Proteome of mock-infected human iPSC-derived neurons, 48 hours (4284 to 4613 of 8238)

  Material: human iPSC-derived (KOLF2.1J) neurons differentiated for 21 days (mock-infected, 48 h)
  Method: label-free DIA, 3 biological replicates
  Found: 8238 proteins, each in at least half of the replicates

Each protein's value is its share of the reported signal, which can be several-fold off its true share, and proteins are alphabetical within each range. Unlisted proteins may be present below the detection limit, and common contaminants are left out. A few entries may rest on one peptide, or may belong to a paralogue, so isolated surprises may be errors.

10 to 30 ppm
gene_name,description
AACS,Acetoacetyl-CoA synthetase
AADAT,"Kynurenine/alpha-aminoadipate aminotransferase, mitochondrial"
ACADS,"Short-chain specific acyl-CoA dehydrogenase, mitochondrial"
ACBD6,Acyl-CoA-binding domain-containing protein 6
ADCY6,Adenylate cyclase type 6
AHDC1,Transcription factor Gibbin
AK4,"Adenylate kinase 4, mitochondrial"
AKAP1,"A-kinase anchor protein 1, mitochondrial"
ALG11,"GDP-Man:Man(3)GlcNAc(2)-PP-Dol alpha-1,2-mannosyltransferase"
AMN1,Protein AMN1 homolog
ANKLE2,Ankyrin repeat and LEM domain-containing protein 2
APC,Adenomatous polyposis coli protein
AQR,RNA helicase aquarius
ARFGAP3,ADP-ribosylation factor GTPase-activating protein 3
ARFIP2,Arfaptin-2
ARHGAP23,Rho GTPase-activating protein 23
ASAP2,"Arf-GAP with SH3 domain, ANK repeat and PH domain-containing protein 2"
ASTN2,Astrotactin-2
ATG101,Autophagy-related protein 101
ATG13,Autophagy-related protein 13
ATG16L1,Autophagy-related protein 16-1
ATP7A,Copper-transporting ATPase 1
BCHE,Cholinesterase
BCL2L1,Bcl-2-like protein 1
BMERB1,bMERB domain-containing protein 1
BMPR2,Bone morphogenetic protein receptor type-2
BMS1,Ribosome biogenesis protein BMS1 homolog
BOP1,Ribosome biogenesis protein BOP1
BPTF,Nucleosome-remodeling factor subunit BPTF
BRINP3,BMP/retinoic acid-inducible neural-specific protein 3
BRK1,Protein BRICK1
BTBD8,BTB/POZ domain-containing protein 8
BTN2A1,Butyrophilin subfamily 2 member A1
CACNG4,Voltage-dependent calcium channel gamma-4 subunit
CAMK4,Calcium/calmodulin-dependent protein kinase type IV
CD55,Complement decay-accelerating factor
CDC123,Translation initiation factor eIF2 assembly protein
CDC27,Cell division cycle protein 27 homolog
CDH10,Cadherin-10
CDK6,Cyclin-dependent kinase 6
CDKAL1,Threonylcarbamoyladenosine tRNA methylthiotransferase
CEBPZ,CCAAT/enhancer-binding protein zeta
CFAP298,Cilia- and flagella-associated protein 298
CFAP410,Cilia- and flagella-associated protein 410
CHD7,Chromodomain-helicase-DNA-binding protein 7
CHL1,Neural cell adhesion molecule L1-like protein
CHP1,Calcineurin B homologous protein 1
CHUK,Inhibitor of nuclear factor kappa-B kinase subunit alpha
CIAO2B,Cytosolic iron-sulfur assembly component 2B
CLCN5,H(+)/Cl(-) exchange transporter 5
CLN5,Bis(monoacylglycero)phosphate synthase CLN5
CNOT9,CCR4-NOT transcription complex subunit 9
CNTN4,Contactin-4
COG1,Conserved oligomeric Golgi complex subunit 1
COG4,Conserved oligomeric Golgi complex subunit 4
COG5,Conserved oligomeric Golgi complex subunit 5
COG8,Conserved oligomeric Golgi complex subunit 8
COL26A1,Collagen alpha-1(XXVI) chain
COQ6,"Ubiquinone biosynthesis monooxygenase COQ6, mitochondrial"
COX8A,"Cytochrome c oxidase subunit 8A, mitochondrial"
CPNE4,Copine-4
CPPED1,Serine/threonine-protein phosphatase CPPED1
CRADD,Death domain-containing protein CRADD
CSTPP1,Centriolar satellite-associated tubulin polyglutamylase complex regulator 1
CTCF,Transcriptional repressor CTCF
CTDNEP1,CTD nuclear envelope phosphatase 1
CTSZ,Cathepsin Z
CYB5R4,Cytochrome b5 reductase 4
CYBC1,Cytochrome b-245 chaperone 1
DCP2,m7GpppN-mRNA hydrolase
DCPS,m7GpppX diphosphatase
DDB2,DNA damage-binding protein 2
DDX24,ATP-dependent RNA helicase DDX24
DDX3Y,ATP-dependent RNA helicase DDX3Y
DDX49,Probable ATP-dependent RNA helicase DDX49
DDX56,Probable ATP-dependent RNA helicase DDX56
DERA,Deoxyribose-phosphate aldolase
DHPS,Deoxyhypusine synthase
DHRS1,Dehydrogenase/reductase SDR family member 1
DHRS11,Dehydrogenase/reductase SDR family member 11
DHRS4/DHRS4L1,Dehydrogenase/reductase SDR family member 4
DIP2A,Disco-interacting protein 2 homolog A
DKK3,Dickkopf-related protein 3
DLG1,Disks large homolog 1
DMAP1,DNA methyltransferase 1-associated protein 1
DMWD,Dystrophia myotonica WD repeat-containing protein
DNAH5/DNAH8,Dynein axonemal heavy chain 5
DNAJB12,DnaJ homolog subfamily B member 12
DNAJC17,DnaJ homolog subfamily C member 17
DUSP23,Dual specificity protein phosphatase 23
DYM,Dymeclin
EIF1AD,Probable RNA-binding protein EIF1AD
EIF4E3,Eukaryotic translation initiation factor 4E type 3
ENDOG,"Endonuclease G, mitochondrial"
EPHA5/EPHB4/EPHA8,Ephrin type-A receptor 5
ERCC2,General transcription and DNA repair factor IIH helicase subunit XPD
EXOSC6,Exosome complex component MTR3
EXOSC7,Exosome complex component RRP42
FAM210B,"Protein FAM210B, mitochondrial"
FAR2,Fatty acyl-CoA reductase 2
FARS2,"Phenylalanine--tRNA ligase, mitochondrial"
FASTKD2,"FAST kinase domain-containing protein 2, mitochondrial"
FASTKD5,"FAST kinase domain-containing protein 5, mitochondrial"
FBXL19,F-box/LRR-repeat protein 19
FBXO21,F-box only protein 21
FBXW2,F-box/WD repeat-containing protein 2
FHIT,Bis(5'-adenosyl)-triphosphatase
FKBP15,FK506-binding protein 15
FLVCR1,Choline/ethanolamine transporter FLVCR1
FUBP3,Far upstream element-binding protein 3
FUNDC1,FUN14 domain-containing protein 1
FXYD6,FXYD domain-containing ion transport regulator 6
FZD2/FZD7,Frizzled-2
GABRG2,Gamma-aminobutyric acid receptor subunit gamma-2
GALNT13/GALNT1,Polypeptide N-acetylgalactosaminyltransferase 13
GDNF,Glial cell line-derived neurotrophic factor
GDPD5,Glycerophosphodiester phosphodiesterase domain-containing protein 5
GDPGP1,GDP-D-glucose phosphorylase 1
GIT2,ARF GTPase-activating protein GIT2
GLTP,Glycolipid transfer protein
GNG12,Guanine nucleotide-binding protein G(I)/G(S)/G(O) subunit gamma-12
GPKOW,G-patch domain and KOW motifs-containing protein
GPN1,GPN-loop GTPase 1
GRAMD4,GRAM domain-containing protein 4
GREB1,Protein GREB1
GRIA3,Glutamate receptor 3
GRIK3,"Glutamate receptor ionotropic, kainate 3"
GUCY1A2,Guanylate cyclase soluble subunit alpha-2
HEATR5B,HEAT repeat-containing protein 5B
HLA-G,"HLA class I histocompatibility antigen, alpha chain G"
HMBS,Porphobilinogen deaminase
HS2ST1,Heparan sulfate 2-O-sulfotransferase 1
HS6ST1/HS6ST3,Heparan-sulfate 6-O-sulfotransferase 1
HSD17B8,(3R)-3-hydroxyacyl-CoA dehydrogenase
HSP90AA4P,Putative heat shock protein HSP 90-alpha A4
IFT140,Intraflagellar transport protein 140 homolog
IL17RD,Interleukin-17 receptor D
IMP3,U3 small nucleolar ribonucleoprotein protein IMP3
JAG2,Protein jagged-2
JAKMIP1,Janus kinase and microtubule-interacting protein 1
KCNAB2,Voltage-gated potassium channel subunit beta-2
KCNH2/KCNH6,Voltage-gated inwardly rectifying potassium channel KCNH2
KCTD10,BTB/POZ domain-containing adapter for CUL3-mediated RhoA degradation protein 3
KDELR2,ER lumen protein-retaining receptor 2
KDM4B,Lysine-specific demethylase 4B
KLC3,Kinesin light chain 3
KLHL26,Kelch-like protein 26
KTI12,Protein KTI12 homolog
LAMC1,Laminin subunit gamma-1
LARP6,La-related protein 6
LARP7,La-related protein 7
LDB3,LIM domain-binding protein 3
LEMD3,Inner nuclear membrane protein Man1
LHFPL2,LHFPL tetraspan subfamily member 2 protein
LRRC14,Leucine-rich repeat-containing protein 14
LRRC41,Leucine-rich repeat-containing protein 41
MAEA,E3 ubiquitin-protein transferase MAEA
MAN2B1,Lysosomal alpha-mannosidase
MAN2B2,Epididymis-specific alpha-mannosidase
MAPK7,Mitogen-activated protein kinase 7
MCM6,DNA replication licensing factor MCM6
MDP1,Magnesium-dependent phosphatase 1
MEAF6,Chromatin modification-related protein MEAF6
MED24,Mediator of RNA polymerase II transcription subunit 24
MIEF1,Mitochondrial dynamics protein MIEF1
MORF4L1,Mortality factor 4-like protein 1
MRPL53,Large ribosomal subunit protein mL53
MRPS12,Small ribosomal subunit protein uS12m
MSRA,Mitochondrial peptide methionine sulfoxide reductase
MTCL2,Microtubule cross-linking factor 2
MTIF3,"Translation initiation factor IF-3, mitochondrial"
MTMR14,"Phosphatidylinositol-3,5-bisphosphate 3-phosphatase MTMR14"
N4BP1,NEDD4-binding protein 1
NCEH1,Neutral cholesterol ester hydrolase 1
NDRG2,Protein NDRG2
NDUFAF1,"Complex I intermediate-associated protein 30, mitochondrial"
NDUFB8,"NADH dehydrogenase [ubiquinone] 1 beta subcomplex subunit 8, mitochondrial"
NEB/NEBL,Nebulin
NEK7,Serine/threonine-protein kinase Nek7
NEK9,Serine/threonine-protein kinase Nek9
NFXL1,NF-X1-type zinc finger protein NFXL1
NLE1,Notchless protein homolog 1
NOC2L,Nucleolar complex protein 2 homolog
NOL4L,Nucleolar protein 4-like
NOL6,Nucleolar protein 6
NOP10,H/ACA ribonucleoprotein complex subunit 3
NOP9,Nucleolar protein 9
NPC1,NPC intracellular cholesterol transporter 1
NPEPL1,Probable aminopeptidase NPEPL1
NPM3,Nucleoplasmin-3
NSA2,Ribosome biogenesis protein NSA2 homolog
NUCB1,Nucleobindin-1
NUDT10,Diphosphoinositol polyphosphate phosphohydrolase 3-alpha
NUMB,Protein numb homolog
NUP62,Nuclear pore glycoprotein p62
OARD1,ADP-ribose glycohydrolase OARD1
OLFM2,Noelin-2
OTUD4,OTU domain-containing protein 4
OXSM,"3-oxoacyl-[acyl-carrier-protein] synthase, mitochondrial"
P4HTM,Transmembrane prolyl 4-hydroxylase
PACC1,Proton-activated chloride channel
PALD1,Paladin
PALM2AKAP2,PALM2-AKAP2 fusion protein
PAM16,Mitochondrial import inner membrane translocase subunit TIM16
PATL1,Protein PAT1 homolog 1
PATZ1,"POZ-, AT hook-, and zinc finger-containing protein 1"
PCBD2,Pterin-4-alpha-carbinolamine dehydratase 2
PCDHB5,Protocadherin beta-5
PDS5A,Sister chromatid cohesion protein PDS5 homolog A
PGAP4,GPI-N-acetylgalactosamine transferase PGAP4
PHETA1,Sesquipedalian-1
PHOX2A/PHOX2B,Paired mesoderm homeobox protein 2A
PLCH2,"1-phosphatidylinositol 4,5-bisphosphate phosphodiesterase eta-2"
PLEKHJ1,Pleckstrin homology domain-containing family J member 1
PLOD1,"Procollagen-lysine,2-oxoglutarate 5-dioxygenase 1"
PNO1,RNA-binding protein PNO1
POLG,DNA polymerase subunit gamma-1
POLR1A,DNA-directed RNA polymerase I subunit RPA1
POLR1D,DNA-directed RNA polymerases I and III subunit RPAC2
POLR1F,DNA-directed RNA polymerase I subunit RPA43
POLR1G,DNA-directed RNA polymerase I subunit RPA34
POLR2G,DNA-directed RNA polymerase II subunit RPB7
PPIP5K1,Inositol hexakisphosphate and diphosphoinositol-pentakisphosphate kinase 1
PPP1R1C,Protein phosphatase 1 regulatory subunit 1C
PSMG3,Proteasome assembly chaperone 3
PTPMT1,Phosphatidylglycerophosphatase and protein-tyrosine phosphatase 1
PUM2,Pumilio homolog 2
PURG,Purine-rich element-binding protein gamma
PXK,PX domain-containing protein kinase-like protein
RAB39A,Ras-related protein Rab-39A
RAB3IP,Rab-3A-interacting protein
RABL3,Rab-like protein 3
RCC1L,RCC1-like G exchanging factor-like protein
RCL1,RNA 3'-terminal phosphate cyclase-like protein
RFC3,Replication factor C subunit 3
RGS10,Regulator of G-protein signaling 10
RGS17,Regulator of G-protein signaling 17
RIDA,2-iminobutanoate/2-iminopropanoate deaminase
RIMS4,Regulating synaptic membrane exocytosis protein 4
RNF126,E3 ubiquitin-protein ligase RNF126
ROMO1,Reactive oxygen species modulator 1
RPP40,Ribonuclease P protein subunit p40
RPUSD3,Mitochondrial mRNA pseudouridine synthase RPUSD3
RRM2B,Ribonucleoside-diphosphate reductase subunit M2 B
RSPRY1,RING finger and SPRY domain-containing protein 1
RSRC2,Arginine/serine-rich coiled-coil protein 2
RTN4RL2,Reticulon-4 receptor-like 2
RWDD4,RWD domain-containing protein 4
SAT2,Thialysine N-epsilon-acetyltransferase
SBF2,Myotubularin-related protein 13
SCAF4,SR-related and CTD-associated factor 4
SCN2A,Sodium channel protein type 2 subunit alpha
SCN9A,Sodium channel protein type 9 subunit alpha
SEMA4G,Semaphorin-4G
SENP3,Sentrin-specific protease 3
SERPINE2,Glia-derived nexin
SGPP1,Sphingosine-1-phosphate phosphatase 1
SHANK1,SH3 and multiple ankyrin repeat domains protein 1
SLC16A2,Monocarboxylate transporter 8
SLC1A5,Neutral amino acid transporter B(0)
SLC25A40,Mitochondrial glutathione transporter SLC25A40
SLC25A51,Mitochondrial nicotinamide adenine dinucleotide transporter SLC25A51
SLC30A7,Zinc transporter 7
SLC35B1,Solute carrier family 35 member B1
SLC35E1,Solute carrier family 35 member E1
SLC35E2B,Solute carrier family 35 member E2B
SLC5A3,Sodium/myo-inositol cotransporter
SLC6A8,Sodium- and chloride-dependent creatine transporter 1
SLC9A1,Sodium/hydrogen exchanger 1
SLMAP,Sarcolemmal membrane-associated protein
SMCR8,Guanine nucleotide exchange protein SMCR8
SMDT1,"Essential MCU regulator, mitochondrial"
SMPD1,Sphingomyelin phosphodiesterase
SNX29,Sorting nexin-29
SPPL2B,Signal peptide peptidase-like 2B
SSU72,RNA polymerase II subunit A C-terminal domain phosphatase SSU72
ST7,Suppressor of tumorigenicity 7 protein
ST8SIA1,"Alpha-N-acetylneuraminide alpha-2,8-sialyltransferase"
STAG2/STAG1,Cohesin subunit SA-2
STAM2,Signal transducing adapter molecule 2
SUPT4H1,Transcription elongation factor SPT4
SUSD2,Sushi domain-containing protein 2
SYNE2,Nesprin-2
TATDN1,Deoxyribonuclease TATDN1
TBC1D23,TBC1 domain family member 23
TDG,G/T mismatch-specific thymine DNA glycosylase
TERF2,Telomeric repeat-binding factor 2
TEX2,Testis-expressed protein 2
TIMM21,Mitochondrial import inner membrane translocase subunit Tim21
TMEM200A,Transmembrane protein 200A
TMEM222,Transmembrane protein 222
TMEM68,DGAT1/2-independent enzyme synthesizing storage lipids
TMEM94,Transmembrane protein 94
TMPPE,Transmembrane protein with metallophosphoesterase domain
TPBGL,Trophoblast glycoprotein-like
TRAF2,TNF receptor-associated factor 2
TRAPPC13,Trafficking protein particle complex subunit 13
TRIM24,Transcription intermediary factor 1-alpha
TRIM33,E3 ubiquitin-protein ligase TRIM33
TRIOBP,TRIO and F-actin-binding protein
TRIP4,Activating signal cointegrator 1
TRMT6,tRNA (adenine(58)-N(1))-methyltransferase non-catalytic subunit TRM6
TRPT1,tRNA 2'-phosphotransferase 1
TSPAN9,Tetraspanin-9
TUBGCP2,Gamma-tubulin complex component 2
TUT7,Terminal uridylyltransferase 7
TXLNG,Gamma-taxilin
UBE2H,Ubiquitin-conjugating enzyme E2 H
UBE2J1,Ubiquitin-conjugating enzyme E2 J1
UBQLN2,Ubiquilin-2
USE1,Vesicle transport protein USE1
UTP4,U3 small nucleolar RNA-associated protein 4 homolog
VASH1,Tubulinyl-Tyr carboxypeptidase 1
WARS2,"Tryptophan--tRNA ligase, mitochondrial"
WASF2,Actin-binding protein WASF2
WDR36,WD repeat-containing protein 36
WFIKKN2,"WAP, Kazal, immunoglobulin, Kunitz and NTR domain-containing protein 2"
XIAP,E3 ubiquitin-protein ligase XIAP
XPO4,Exportin-4
YRDC,Threonylcarbamoyl-AMP synthase
YTHDF2,YTH domain-containing family protein 2
ZBTB8OS,Protein archease
ZC3H11A/ZC3H11B,Zinc finger CCCH domain-containing protein 11A
ZCCHC17,Zinc finger CCHC domain-containing protein 17
ZDHHC4,Palmitoyltransferase ZDHHC4
ZDHHC5,Palmitoyltransferase ZDHHC5
ZER1,Protein zer-1 homolog
ZNF346,Zinc finger protein 346
ZNF768,Zinc finger protein 768
ZYG11B,Protein zyg-11 homolog B